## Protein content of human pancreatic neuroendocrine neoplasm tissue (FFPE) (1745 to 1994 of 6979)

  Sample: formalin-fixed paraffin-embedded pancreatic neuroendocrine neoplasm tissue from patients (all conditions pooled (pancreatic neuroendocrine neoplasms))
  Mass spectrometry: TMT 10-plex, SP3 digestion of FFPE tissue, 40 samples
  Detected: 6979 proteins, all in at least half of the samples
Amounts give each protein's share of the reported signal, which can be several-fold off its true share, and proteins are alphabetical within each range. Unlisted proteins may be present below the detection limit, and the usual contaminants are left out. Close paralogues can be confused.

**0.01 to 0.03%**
{"Symbol": "AARS2", "Description": "Alanine--tRNA ligase, mitochondrial"}
{"Symbol": "AARSD1", "Description": "Alanyl-tRNA editing protein Aarsd1"}
{"Symbol": "ACAD9", "Description": "Complex I assembly factor ACAD9, mitochondrial"}
{"Symbol": "ACADSB", "Description": "Short/branched chain specific acyl-CoA dehydrogenase, mitochondrial"}
{"Symbol": "ACOT9", "Description": "Acyl-coenzyme A thioesterase 9, mitochondrial"}
{"Symbol": "ACP2", "Description": "Lysosomal acid phosphatase"}
{"Symbol": "ACTL6A", "Description": "Actin-like protein 6A"}
{"Symbol": "ADD3", "Description": "Gamma-adducin"}
{"Symbol": "ADSL", "Description": "Adenylosuccinate lyase"}
{"Symbol": "AIF1", "Description": "Allograft inflammatory factor 1"}
{"Symbol": "AMBP", "Description": "Protein AMBP"}
{"Symbol": "ANKHD1", "Description": "Ankyrin repeat and KH domain-containing protein 1"}
{"Symbol": "ANP32B", "Description": "Acidic leucine-rich nuclear phosphoprotein 32 family member B"}
{"Symbol": "ANXA3", "Description": "Annexin A3"}
{"Symbol": "APOD", "Description": "Apolipoprotein D"}
{"Symbol": "APOL2", "Description": "Apolipoprotein L2"}
{"Symbol": "ARF4", "Description": "ADP-ribosylation factor 4"}
{"Symbol": "ARF5", "Description": "ADP-ribosylation factor 5"}
{"Symbol": "ARHGEF12", "Description": "Rho guanine nucleotide exchange factor 12"}
{"Symbol": "ARHGEF2", "Description": "Rho guanine nucleotide exchange factor 2"}
{"Symbol": "ARID1A", "Description": "AT-rich interactive domain-containing protein 1A"}
{"Symbol": "ARVCF", "Description": "Splicing regulator ARVCF"}
{"Symbol": "ASMTL", "Description": "Probable bifunctional dTTP/UTP pyrophosphatase/methyltransferase protein"}
{"Symbol": "ATP5F1D", "Description": "ATP synthase F(1) complex subunit delta, mitochondrial"}
{"Symbol": "BAG6", "Description": "Large proline-rich protein BAG6"}
{"Symbol": "BCKDHA", "Description": "2-oxoisovalerate dehydrogenase subunit alpha, mitochondrial"}
{"Symbol": "BDH2", "Description": "Dehydrogenase/reductase SDR family member 6"}
{"Symbol": "BPNT1", "Description": "3'(2'),5'-bisphosphate nucleotidase 1"}
{"Symbol": "C1S", "Description": "Complement C1s subcomponent"}
{"Symbol": "C4BPA", "Description": "C4b-binding protein alpha chain"}
{"Symbol": "CARM1", "Description": "Histone-arginine methyltransferase CARM1"}
{"Symbol": "CBX5", "Description": "Chromobox protein homolog 5"}
{"Symbol": "CDKN2AIP", "Description": "CDKN2A-interacting protein"}
{"Symbol": "CFC1", "Description": "Cryptic protein"}
{"Symbol": "CHLSN", "Description": "Protein cholesin"}
{"Symbol": "CLIC4", "Description": "Chloride intracellular channel protein 4"}
{"Symbol": "CNN2", "Description": "Calponin-2"}
{"Symbol": "CNNM3", "Description": "Metal transporter CNNM3"}
{"Symbol": "COA3", "Description": "Cytochrome c oxidase assembly factor 3 homolog, mitochondrial"}
{"Symbol": "COG5", "Description": "Conserved oligomeric Golgi complex subunit 5"}
{"Symbol": "COL15A1", "Description": "Collagen alpha-1(XV) chain"}
{"Symbol": "COPS2", "Description": "COP9 signalosome complex subunit 2"}
{"Symbol": "COPS3", "Description": "COP9 signalosome complex subunit 3"}
{"Symbol": "COPS7A", "Description": "COP9 signalosome complex subunit 7a"}
{"Symbol": "CRNKL1", "Description": "Crooked neck-like protein 1"}
{"Symbol": "CSK", "Description": "Tyrosine-protein kinase CSK"}
{"Symbol": "DAP", "Description": "Death-associated protein 1"}
{"Symbol": "DBT", "Description": "Lipoamide acyltransferase component of branched-chain alpha-keto acid dehydrogenase complex, mitochondrial"}
{"Symbol": "DCTN5", "Description": "Dynactin subunit 5"}
{"Symbol": "DCTN6", "Description": "Dynactin subunit 6"}
{"Symbol": "DHX16", "Description": "Pre-mRNA-splicing factor ATP-dependent RNA helicase DHX16"}
{"Symbol": "DNAJA1", "Description": "DnaJ homolog subfamily A member 1"}
{"Symbol": "DNAJC10", "Description": "DnaJ homolog subfamily C member 10"}
{"Symbol": "DNAJC13", "Description": "DnaJ homolog subfamily C member 13"}
{"Symbol": "DSTN", "Description": "Destrin"}
{"Symbol": "EEF1E1", "Description": "Eukaryotic translation elongation factor 1 epsilon-1"}
{"Symbol": "EHBP1L1", "Description": "EH domain-binding protein 1-like protein 1"}
{"Symbol": "EHD1", "Description": "EH domain-containing protein 1"}
{"Symbol": "EIF3K", "Description": "Eukaryotic translation initiation factor 3 subunit K"}
{"Symbol": "ELP1", "Description": "Elongator complex protein 1"}
{"Symbol": "EML1", "Description": "Echinoderm microtubule-associated protein-like 1"}
{"Symbol": "ENAH", "Description": "Protein enabled homolog"}
{"Symbol": "ENTPD1", "Description": "Ectonucleoside triphosphate diphosphohydrolase 1"}
{"Symbol": "ERAP1", "Description": "Endoplasmic reticulum aminopeptidase 1"}
{"Symbol": "ERLEC1", "Description": "Endoplasmic reticulum lectin 1"}
{"Symbol": "ERLIN1", "Description": "Erlin-1"}
{"Symbol": "ERLIN2", "Description": "Erlin-2"}
{"Symbol": "ERO1B", "Description": "ERO1-like protein beta"}
{"Symbol": "ESYT2", "Description": "Extended synaptotagmin-2"}
{"Symbol": "ETF1", "Description": "Eukaryotic peptide chain release factor subunit 1"}
{"Symbol": "ETHE1", "Description": "Persulfide dioxygenase ETHE1, mitochondrial"}
{"Symbol": "EXOC3", "Description": "Exocyst complex component 3"}
{"Symbol": "FAF2", "Description": "FAS-associated factor 2"}
{"Symbol": "FARP1", "Description": "FERM, ARHGEF and pleckstrin domain-containing protein 1"}
{"Symbol": "FBLN2", "Description": "Fibulin-2"}
{"Symbol": "FEN1", "Description": "Flap endonuclease 1"}
{"Symbol": "FIS1", "Description": "Mitochondrial fission 1 protein"}
{"Symbol": "FKBP11", "Description": "Peptidyl-prolyl cis-trans isomerase FKBP11"}
{"Symbol": "FMOD", "Description": "Fibromodulin"}
{"Symbol": "FN3K", "Description": "Fructosamine-3-kinase"}
{"Symbol": "FN3KRP", "Description": "Ketosamine-3-kinase"}
{"Symbol": "GAK", "Description": "Cyclin-G-associated kinase"}
{"Symbol": "GAR1", "Description": "H/ACA ribonucleoprotein complex subunit 1"}
{"Symbol": "GIGYF2", "Description": "GRB10-interacting GYF protein 2"}
{"Symbol": "GLRX3", "Description": "Glutaredoxin-3"}
{"Symbol": "GLUL", "Description": "Glutamine synthetase"}
{"Symbol": "GNAQ", "Description": "Guanine nucleotide-binding protein G(q) subunit alpha"}
{"Symbol": "GOLGA5", "Description": "Golgin subfamily A member 5"}
{"Symbol": "GPD1", "Description": "Glycerol-3-phosphate dehydrogenase [NAD(+)], cytoplasmic"}
{"Symbol": "GSTM3", "Description": "Glutathione S-transferase Mu 3"}
{"Symbol": "GSTZ1", "Description": "Maleylacetoacetate isomerase"}
{"Symbol": "GTPBP4", "Description": "GTP-binding protein 4"}
{"Symbol": "GYG1", "Description": "Glycogenin-1"}
{"Symbol": "H1-3", "Description": "Histone H1.3"}
{"Symbol": "H2AC21", "Description": "Histone H2A type 2-B"}
{"Symbol": "HCLS1", "Description": "Hematopoietic lineage cell-specific protein"}
{"Symbol": "HMGA1", "Description": "High mobility group protein HMG-I/HMG-Y"}
{"Symbol": "HMGCL", "Description": "Hydroxymethylglutaryl-CoA lyase, mitochondrial"}
{"Symbol": "HMGN3", "Description": "High mobility group nucleosome-binding domain-containing protein 3"}
{"Symbol": "HPRT1", "Description": "Hypoxanthine-guanine phosphoribosyltransferase"}
{"Symbol": "HSD17B11", "Description": "Estradiol 17-beta-dehydrogenase 11"}
{"Symbol": "ICAM1", "Description": "Intercellular adhesion molecule 1"}
{"Symbol": "IGBP1", "Description": "Immunoglobulin-binding protein 1"}
{"Symbol": "IGFBP3", "Description": "Insulin-like growth factor-binding protein 3"}
{"Symbol": "IGFBP7", "Description": "Insulin-like growth factor-binding protein 7"}
{"Symbol": "INF2", "Description": "Inverted formin-2"}
{"Symbol": "IPO7", "Description": "Importin-7"}
{"Symbol": "IPO9", "Description": "Importin-9"}
{"Symbol": "KIF2A", "Description": "Kinesin-like protein KIF2A"}
{"Symbol": "LAD1", "Description": "Ladinin-1"}
{"Symbol": "LEMD2", "Description": "LEM domain-containing protein 2"}
{"Symbol": "LRG1", "Description": "Leucine-rich alpha-2-glycoprotein"}
{"Symbol": "LSM6", "Description": "U6 snRNA-associated Sm-like protein LSm6"}
{"Symbol": "LSM7", "Description": "U6 snRNA-associated Sm-like protein LSm7"}
{"Symbol": "LSR", "Description": "Lipolysis-stimulated lipoprotein receptor"}
{"Symbol": "MAD1L1", "Description": "Mitotic spindle assembly checkpoint protein MAD1"}
{"Symbol": "MAN2A1", "Description": "Alpha-mannosidase 2"}
{"Symbol": "MAP2K1", "Description": "Dual specificity mitogen-activated protein kinase kinase 1"}
{"Symbol": "MARCKSL1", "Description": "MARCKS-related protein"}
{"Symbol": "MCM3", "Description": "DNA replication licensing factor MCM3"}
{"Symbol": "MCM4", "Description": "DNA replication licensing factor MCM4"}
{"Symbol": "MCM6", "Description": "DNA replication licensing factor MCM6"}
{"Symbol": "MOB1B", "Description": "MOB kinase activator 1B"}
{"Symbol": "MRC2", "Description": "C-type mannose receptor 2"}
{"Symbol": "MRPL19", "Description": "Large ribosomal subunit protein bL19m"}
{"Symbol": "MRPL39", "Description": "Large ribosomal subunit protein mL39"}
{"Symbol": "MRPS18A", "Description": "Large ribosomal subunit protein mL66"}
{"Symbol": "MRPS5", "Description": "Small ribosomal subunit protein uS5m"}
{"Symbol": "MSH2", "Description": "DNA mismatch repair protein Msh2"}
{"Symbol": "MTAP", "Description": "S-methyl-5'-thioadenosine phosphorylase"}
{"Symbol": "MTHFD1L", "Description": "Monofunctional C1-tetrahydrofolate synthase, mitochondrial"}
{"Symbol": "MYO9B", "Description": "Unconventional myosin-IXb"}
{"Symbol": "NAA10", "Description": "N-alpha-acetyltransferase 10"}
{"Symbol": "NACA", "Description": "Nascent polypeptide-associated complex subunit alpha, muscle-specific form"}
{"Symbol": "NAPRT", "Description": "Nicotinate phosphoribosyltransferase"}
{"Symbol": "NAV1", "Description": "Neuron navigator 1"}
{"Symbol": "NBAS", "Description": "NBAS subunit of NRZ tethering complex"}
{"Symbol": "NCSTN", "Description": "Nicastrin"}
{"Symbol": "NDUFA10", "Description": "NADH dehydrogenase [ubiquinone] 1 alpha subcomplex subunit 10, mitochondrial"}
{"Symbol": "NDUFB7", "Description": "NADH dehydrogenase [ubiquinone] 1 beta subcomplex subunit 7"}
{"Symbol": "NDUFC2", "Description": "NADH dehydrogenase [ubiquinone] 1 subunit C2"}
{"Symbol": "NDUFS7", "Description": "NADH dehydrogenase [ubiquinone] iron-sulfur protein 7, mitochondrial"}
{"Symbol": "NEK9", "Description": "Serine/threonine-protein kinase Nek9"}
{"Symbol": "NENF", "Description": "Neudesin"}
{"Symbol": "NFASC", "Description": "Neurofascin"}
{"Symbol": "NUDT5", "Description": "ADP-sugar pyrophosphatase"}
{"Symbol": "NUP160", "Description": "Nuclear pore complex protein Nup160"}
{"Symbol": "OSBPL1A", "Description": "Oxysterol-binding protein-related protein 1"}
{"Symbol": "OXSR1", "Description": "Serine/threonine-protein kinase OSR1"}
{"Symbol": "P4HA1", "Description": "Prolyl 4-hydroxylase subunit alpha-1"}
{"Symbol": "PAK4", "Description": "Serine/threonine-protein kinase PAK 4"}
{"Symbol": "PBDC1", "Description": "Protein PBDC1"}
{"Symbol": "PCYT2", "Description": "Ethanolamine-phosphate cytidylyltransferase"}
{"Symbol": "PDCD11", "Description": "Protein RRP5 homolog"}
{"Symbol": "PDXK", "Description": "Pyridoxal kinase"}
{"Symbol": "PDXP", "Description": "Chronophin"}
{"Symbol": "PFDN1", "Description": "Prefoldin subunit 1"}
{"Symbol": "PFDN2", "Description": "Prefoldin subunit 2"}
{"Symbol": "PFDN6", "Description": "Prefoldin subunit 6"}
{"Symbol": "PHLDB1", "Description": "Pleckstrin homology-like domain family B member 1"}
{"Symbol": "PI4K2A", "Description": "Phosphatidylinositol 4-kinase type 2-alpha"}
{"Symbol": "PICALM", "Description": "Phosphatidylinositol-binding clathrin assembly protein"}
{"Symbol": "PKN1", "Description": "Serine/threonine-protein kinase N1"}
{"Symbol": "PLCG1", "Description": "1-phosphatidylinositol 4,5-bisphosphate phosphodiesterase gamma-1"}
{"Symbol": "PLEKHA6", "Description": "Pleckstrin homology domain-containing family A member 6"}
{"Symbol": "POLR2B", "Description": "DNA-directed RNA polymerase II subunit RPB2"}
{"Symbol": "PON1", "Description": "Serum paraoxonase/arylesterase 1"}
{"Symbol": "PPP1CA", "Description": "Serine/threonine-protein phosphatase PP1-alpha catalytic subunit"}
{"Symbol": "PPT1", "Description": "Palmitoyl-protein thioesterase 1"}
{"Symbol": "PREB", "Description": "Guanine nucleotide-exchange factor SEC12"}
{"Symbol": "PRPF3", "Description": "U4/U6 small nuclear ribonucleoprotein Prp3"}
{"Symbol": "PRPF40A", "Description": "Pre-mRNA-processing factor 40 homolog A"}
{"Symbol": "PSMD9", "Description": "26S proteasome non-ATPase regulatory subunit 9"}
{"Symbol": "PTGES3", "Description": "Prostaglandin E synthase 3"}
{"Symbol": "PTPN1", "Description": "Tyrosine-protein phosphatase non-receptor type 1"}
{"Symbol": "RAB3D", "Description": "Ras-related protein Rab-3D"}
{"Symbol": "RABEP1", "Description": "Rab GTPase-binding effector protein 1"}
{"Symbol": "RANGAP1", "Description": "Ran GTPase-activating protein 1"}
{"Symbol": "RBM15", "Description": "RNA-binding protein 15"}
{"Symbol": "RIDA", "Description": "2-iminobutanoate/2-iminopropanoate deaminase"}
{"Symbol": "RNF20", "Description": "E3 ubiquitin-protein ligase BRE1A"}
{"Symbol": "RNMT", "Description": "mRNA cap guanine-N(7) methyltransferase"}
{"Symbol": "RPL35", "Description": "Large ribosomal subunit protein uL29"}
{"Symbol": "RPS29", "Description": "Small ribosomal subunit protein uS14"}
{"Symbol": "RRM2B", "Description": "Ribonucleoside-diphosphate reductase subunit M2 B"}
{"Symbol": "RTCA", "Description": "RNA 3'-terminal phosphate cyclase"}
{"Symbol": "SCAF1", "Description": "Splicing factor, arginine/serine-rich 19"}
{"Symbol": "SCCPDH", "Description": "Saccharopine dehydrogenase-like oxidoreductase"}
{"Symbol": "SEC63", "Description": "Translocation protein SEC63 homolog"}
{"Symbol": "SELENOH", "Description": "Selenoprotein H"}
{"Symbol": "SF1", "Description": "Splicing factor 1"}
{"Symbol": "SLC30A9", "Description": "Proton-coupled zinc antiporter SLC30A9, mitochondrial"}
{"Symbol": "SLIRP", "Description": "SRA stem-loop-interacting RNA-binding protein, mitochondrial"}
{"Symbol": "SLMAP", "Description": "Sarcolemmal membrane-associated protein"}
{"Symbol": "SMARCA4", "Description": "SWI/SNF-related matrix-associated actin-dependent regulator of chromatin subfamily A member 4"}
{"Symbol": "SMCHD1", "Description": "Structural maintenance of chromosomes flexible hinge domain-containing protein 1"}
{"Symbol": "SNAP25", "Description": "Synaptosomal-associated protein 25"}
{"Symbol": "SNU13", "Description": "NHP2-like protein 1"}
{"Symbol": "SOD3", "Description": "Extracellular superoxide dismutase [Cu-Zn]"}
{"Symbol": "SORT1", "Description": "Sortilin"}
{"Symbol": "SPTA1", "Description": "Spectrin alpha chain, erythrocytic 1"}
{"Symbol": "SPTLC1", "Description": "Serine palmitoyltransferase 1"}
{"Symbol": "SRRM1", "Description": "Serine/arginine repetitive matrix protein 1"}
{"Symbol": "STAM2", "Description": "Signal transducing adapter molecule 2"}
{"Symbol": "STAT5B", "Description": "Signal transducer and activator of transcription 5B"}
{"Symbol": "STBD1", "Description": "Starch-binding domain-containing protein 1"}
{"Symbol": "STK39", "Description": "STE20/SPS1-related proline-alanine-rich protein kinase"}
{"Symbol": "STXBP2", "Description": "Syntaxin-binding protein 2"}
{"Symbol": "SUMO2", "Description": "Small ubiquitin-related modifier 2"}
{"Symbol": "SUN1", "Description": "SUN domain-containing protein 1"}
{"Symbol": "SUN2", "Description": "SUN domain-containing protein 2"}
{"Symbol": "SUPT6H", "Description": "Transcription elongation factor SPT6"}
{"Symbol": "SYMPK", "Description": "Symplekin"}
{"Symbol": "TAPBP", "Description": "Tapasin"}
{"Symbol": "TBL2", "Description": "Transducin beta-like protein 2"}
{"Symbol": "TBRG4", "Description": "FAST kinase domain-containing protein 4"}
{"Symbol": "TCEAL4", "Description": "Transcription elongation factor A protein-like 4"}
{"Symbol": "THOC2", "Description": "THO complex subunit 2"}
{"Symbol": "THSD4", "Description": "Thrombospondin type-1 domain-containing protein 4"}
{"Symbol": "TIA1", "Description": "Cytotoxic granule associated RNA binding protein TIA1"}
{"Symbol": "TIMM50", "Description": "Mitochondrial import inner membrane translocase subunit TIM50"}
{"Symbol": "TMOD1", "Description": "Tropomodulin-1"}
{"Symbol": "TMSB10", "Description": "Thymosin beta-10"}
{"Symbol": "TOP2A", "Description": "DNA topoisomerase 2-alpha"}
{"Symbol": "TPM3", "Description": "Tropomyosin alpha-3 chain"}
{"Symbol": "TRAPPC3", "Description": "Trafficking protein particle complex subunit 3"}
{"Symbol": "TRIP11", "Description": "Thyroid receptor-interacting protein 11"}
{"Symbol": "TRIP12", "Description": "E3 ubiquitin-protein ligase TRIP12"}
{"Symbol": "TRMT6", "Description": "tRNA (adenine(58)-N(1))-methyltransferase non-catalytic subunit TRM6"}
{"Symbol": "TSG101", "Description": "Tumor susceptibility gene 101 protein"}
{"Symbol": "TWF2", "Description": "Twinfilin-2"}
{"Symbol": "TXNDC17", "Description": "Thioredoxin domain-containing protein 17"}
{"Symbol": "U2SURP", "Description": "U2 snRNP-associated SURP motif-containing protein"}
{"Symbol": "UACA", "Description": "Uveal autoantigen with coiled-coil domains and ankyrin repeats"}
{"Symbol": "UBA5", "Description": "Ubiquitin-like modifier-activating enzyme 5"}
{"Symbol": "UBE2K", "Description": "Ubiquitin-conjugating enzyme E2 K"}
{"Symbol": "UBXN1", "Description": "UBX domain-containing protein 1"}
{"Symbol": "UBXN4", "Description": "UBX domain-containing protein 4"}
{"Symbol": "USP10", "Description": "Ubiquitin carboxyl-terminal hydrolase 10"}
{"Symbol": "VAMP2", "Description": "Vesicle-associated membrane protein 2"}
{"Symbol": "VBP1", "Description": "Prefoldin subunit 3"}
{"Symbol": "VPS16", "Description": "Vacuolar protein sorting-associated protein 16 homolog"}
{"Symbol": "VPS4A", "Description": "Vacuolar protein sorting-associated protein 4A"}
{"Symbol": "VTA1", "Description": "Vacuolar protein sorting-associated protein VTA1 homolog"}
{"Symbol": "WASHC5", "Description": "WASH complex subunit 5"}
{"Symbol": "WDR11", "Description": "WD repeat-containing protein 11"}
{"Symbol": "WDR37", "Description": "WD repeat-containing protein 37"}
{"Symbol": "WDR44", "Description": "WD repeat-containing protein 44"}
{"Symbol": "YTHDF3", "Description": "YTH domain-containing family protein 3"}
{"Symbol": "ZNF706", "Description": "Zinc finger protein 706"}